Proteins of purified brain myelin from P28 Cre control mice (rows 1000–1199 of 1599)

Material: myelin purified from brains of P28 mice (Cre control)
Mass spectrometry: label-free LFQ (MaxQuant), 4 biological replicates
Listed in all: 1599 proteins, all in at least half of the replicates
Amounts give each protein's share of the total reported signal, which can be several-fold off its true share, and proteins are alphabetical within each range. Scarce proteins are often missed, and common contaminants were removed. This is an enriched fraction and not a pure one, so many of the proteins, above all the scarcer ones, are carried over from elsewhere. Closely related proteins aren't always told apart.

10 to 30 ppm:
Aars1 (Alanine--tRNA ligase, cytoplasmic)
Abhd16a (Phosphatidylserine lipase ABHD16A)
Acaa1a/Acaa1b (3-ketoacyl-CoA thiolase A, peroxisomal)
Acad9 (Complex I assembly factor ACAD9, mitochondrial)
Acsl3 (Fatty acid CoA ligase Acsl3)
Adcy5 (Adenylate cyclase type 5)
Adcy9 (Adenylate cyclase type 9)
Adpgk (ADP-dependent glucokinase)
Ahcy (Adenosylhomocysteinase)
Aida (Axin interactor, dorsalization-associated protein)
Akr1a1 (Aldo-keto reductase family 1 member A1)
Anp32e (Acidic leucine-rich nuclear phosphoprotein 32 family member E)
Anxa1 (Annexin A1)
Anxa7 (Annexin A7)
Apmap (Adipocyte plasma membrane-associated protein)
Apoe (Apolipoprotein E)
Apool (MICOS complex subunit Mic27)
Aqp4 (Aquaporin-4)
Arhgef10 (Rho guanine nucleotide exchange factor 10)
Armc10 (Armadillo repeat-containing protein 10)
Arpc5 (Actin-related protein 2/3 complex subunit 5)
Arpc5l (Actin-related protein 2/3 complex subunit 5-like protein)
Asah1 (Acid ceramidase)
Aspa (Aspartoacylase)
Asrgl1 (Isoaspartyl peptidase/L-asparaginase)
Bcat1 (Branched-chain-amino-acid aminotransferase, cytosolic)
Bcl2l13 (Bcl-2-like protein 13)
Bcs1l (Mitochondrial chaperone BCS1)
Bphl (Serine hydrolase BPHL)
C1qbp (Complement component 1 Q subcomponent-binding protein, mitochondrial)
Cab39 (Calcium-binding protein 39)
Cacna2d2 (Voltage-dependent calcium channel subunit alpha-2/delta-2)
Cadm1 (Cell adhesion molecule 1)
Cbr1 (Carbonyl reductase [NADPH] 1)
Ccny (Cyclin-Y)
Cd59a (CD59A glycoprotein)
Cdip1 (Cell death-inducing p53-target protein 1)
Cds2 (Phosphatidate cytidylyltransferase 2)
Clta (Clathrin light chain)
Comtd1 (Catechol O-methyltransferase domain-containing protein 1)
Cpne9 (Copine-9)
Crat (Carnitine O-acetyltransferase)
Csnk1g3 (Casein kinase I isoform gamma-3)
Ctnna1 (Catenin alpha-1)
Ctnnd2 (Catenin delta-2)
Cyth2 (Cytohesin-2)
Dhodh (Dihydroorotate dehydrogenase (quinone), mitochondrial)
Eef1g (Elongation factor 1-gamma)
Emc1 (ER membrane protein complex subunit 1)
Enpp2 (Autotaxin)
Epha4 (Ephrin type-A receptor 4)
Erbin (Erbin)
Ermp1 (Endoplasmic reticulum metallopeptidase 1)
Erp44 (Endoplasmic reticulum resident protein 44)
Esyt1 (Extended synaptotagmin-1)
Esyt2 (Extended synaptotagmin-2)
Fa2h (Fatty acid 2-hydroxylase)
Faah (Fatty-acid amide hydrolase 1)
Faim2 (Protein lifeguard 2)
Fam234a (Protein FAM234A)
Fech (Ferrochelatase, mitochondrial)
Fermt2 (Fermitin family homolog 2)
Fhl1 (Four and a half LIM domains protein 1)
Fn3k (Fructosamine-3-kinase)
Gabbr2 (Gamma-aminobutyric acid type B receptor subunit 2)
Gda (Guanine deaminase)
Get3 (ATPase GET3)
Gfap (Glial fibrillary acidic protein)
Ghitm (Growth hormone-inducible transmembrane protein)
Git1 (ARF GTPase-activating protein GIT1)
Glg1 (Golgi apparatus protein 1)
Glod4 (Glyoxalase domain-containing protein 4)
Gpc1 (Glypican-1)
Gprin1 (G protein-regulated inducer of neurite outgrowth 1)
Gria1 (Glutamate receptor 1)
Grin2b (Glutamate receptor ionotropic, NMDA 2B)
Grk2/Grk3 (Beta-adrenergic receptor kinase 1)
Gsk3a (Glycogen synthase kinase-3 alpha)
Gstk1 (Glutathione S-transferase kappa 1)
Hmgn2 (Non-histone chromosomal protein HMG-17)
Hsd17b11 (Estradiol 17-beta-dehydrogenase 11)
Hspa4l (Heat shock 70 kDa protein 4L)
Hsph1 (Heat shock protein 105 kDa)
Huwe1 (E3 ubiquitin-protein ligase HUWE1)
Hyou1 (Hypoxia up-regulated protein 1)
Icam5 (Intercellular adhesion molecule 5)
Ist1 (IST1 homolog)
Itfg1 (T-cell immunomodulatory protein)
Itm2b (Integral membrane protein 2B)
Jam2 (Junctional adhesion molecule B)
Kcnc1 (Voltage-gated potassium channel KCNC1)
Kcnma1 (Calcium-activated potassium channel subunit alpha-1)
Kctd4 (BTB/POZ domain-containing protein KCTD4)
Krt90 (IF rod domain-containing protein)
Lonp1 (Lon protease homolog, mitochondrial)
Lrp1 (Prolow-density lipoprotein receptor-related protein 1)
Lrrc59 (Leucine-rich repeat-containing protein 59)
Lss (Lanosterol synthase)
Macroh2a1 (Core histone macro-H2A.1)
Maob (Amine oxidase [flavin-containing] B)
Map1lc3a (Microtubule-associated protein 1 light chain 3 alpha)
Map2k4 (Dual specificity mitogen-activated protein kinase kinase 4)
Mapk3 (Mitogen-activated protein kinase 3)
Mapk8ip3 (C-Jun-amino-terminal kinase-interacting protein 3)
Micos10 (MICOS complex subunit Mic10)
Micos13 (MICOS complex subunit MIC13)
Mtatp6 (ATP synthase F(0) complex subunit a)
Myo1c (Unconventional myosin-Ic)
Myo1e (Unconventional myosin-Ie)
Nedd4 (E3 ubiquitin-protein ligase NEDD4)
Nipsnap3b (Protein NipSnap homolog 3B)
Npepps (Puromycin-sensitive aminopeptidase)
Nrcam (Neuronal cell adhesion molecule)
Nrxn1 (Neurexin-1)
Ociad2 (OCIA domain-containing protein 2)
Ola1 (Obg-like ATPase 1)
Pcyox1l (Prenylcysteine oxidase 1-like)
Pdhx (Pyruvate dehydrogenase protein X component, mitochondrial)
Pdia4 (Protein disulfide-isomerase A4)
Pdxk (Pyridoxal kinase)
Pfn2 (Profilin-2)
Pgrmc2 (Membrane-associated progesterone receptor component 2)
Phf24 (PHD finger protein 24)
Pip4k2b (Phosphatidylinositol 5-phosphate 4-kinase type-2 beta)
Pitpna (Phosphatidylinositol transfer protein alpha isoform)
Plxna1 (Plexin-A1)
Ppm1h (Protein phosphatase 1H)
Ppp1r16b (Protein phosphatase 1 regulatory inhibitor subunit 16B)
Praf2 (PRA1 family protein 2)
Prepl (Prolyl endopeptidase-like)
Prkar1a (cAMP-dependent protein kinase type I-alpha regulatory subunit)
Prkcq (Protein kinase C theta type)
Psmd2 (26S proteasome non-ATPase regulatory subunit 2)
Ptpdc1 (Protein tyrosine phosphatase domain-containing protein 1)
Ptprs (Receptor-type tyrosine-protein phosphatase S)
Ptprz1 (Receptor-type tyrosine-protein phosphatase zeta)
Pygm (Glycogen phosphorylase, muscle form)
Rmc1 (Regulator of MON1-CCZ1 complex)
Rmdn3 (Regulator of microtubule dynamics protein 3)
Rpl12 (Large ribosomal subunit protein uL11)
Rpl15 (Large ribosomal subunit protein eL15)
Rpl22 (Large ribosomal subunit protein eL22)
Rpl31 (Large ribosomal subunit protein eL31)
Rpl35 (Large ribosomal subunit protein uL29)
Rpl7 (Large ribosomal subunit protein uL30)
Rpl7a (Large ribosomal subunit protein eL8)
Rps18 (Small ribosomal subunit protein uS13)
Rps19 (Small ribosomal subunit protein eS19)
Rps3 (Small ribosomal subunit protein uS3)
Rps3a (Small ribosomal subunit protein eS1)
Rps7 (Small ribosomal subunit protein eS7)
Rps8 (Small ribosomal subunit protein eS8)
Rras (Ras-related protein R-Ras)
Rufy3 (Protein RUFY3)
S1pr5 (Sphingosine 1-phosphate receptor 5)
Sacs (Sacsin)
Sars1 (Serine--tRNA ligase, cytoplasmic)
Sbds (Ribosome maturation protein SBDS)
Scarb2 (Lysosome membrane protein 2)
Sdhd (Succinate dehydrogenase [ubiquinone] cytochrome b small subunit, mitochondrial)
Sec22b (Vesicle-trafficking protein SEC22b)
Sema4d (Semaphorin-4D)
Serinc3 (Serine incorporator 3)
Serpinh1 (Serpin H1)
Set (Protein SET)
Sez6l2 (Seizure 6-like protein 2)
Shank2 (SH3 and multiple ankyrin repeat domains protein 2)
Shisa4 (Protein shisa-4)
Slc20a2 (Sodium-dependent phosphate transporter 2)
Slc25a20 (Mitochondrial carnitine/acylcarnitine carrier protein)
Slc32a1 (Vesicular inhibitory amino acid transporter)
Slc38a2 (Sodium-coupled neutral amino acid symporter 2)
Slc4a3 (Anion exchange protein 3)
Slc6a17 (Sodium-dependent neutral amino acid transporter SLC6A17)
Smap1 (Stromal membrane-associated protein 1)
Smpd3 (Sphingomyelin phosphodiesterase 3)
Snap47 (Synaptosomal-associated protein 47)
Ssr4 (Translocon-associated protein subunit delta)
Stk39 (STE20/SPS1-related proline-alanine-rich protein kinase)
Stx6 (Syntaxin-6)
Stx7 (Syntaxin-7)
Syn3 (Synapsin-3)
Syngr3 (Synaptogyrin-3)
Syt11 (Synaptotagmin-11)
Tfrc (Transferrin receptor protein 1)
Tmed10 (Transmembrane emp24 domain-containing protein 10)
Tmed7 (Transmembrane emp24 domain-containing protein 7)
Tmem14c (Transmembrane protein 14C)
Tmod2 (Tropomodulin-2)
Tnik (Traf2 and NCK-interacting protein kinase)
Tprn (Taperin)
Trim2 (Tripartite motif-containing protein 2)
Tsg101 (Tumor susceptibility gene 101 protein)
Ttc7b (Tetratricopeptide repeat protein 7B)
Tubb6 (Tubulin beta-6 chain)
Ube2l3 (Ubiquitin-conjugating enzyme E2 L3)
Uqcrh (Cytochrome b-c1 complex subunit 6, mitochondrial)
Vps35 (Vacuolar protein sorting-associated protein 35)
Wdr13 (WD repeat-containing protein 13)
Wdr7 (WD repeat-containing protein 7)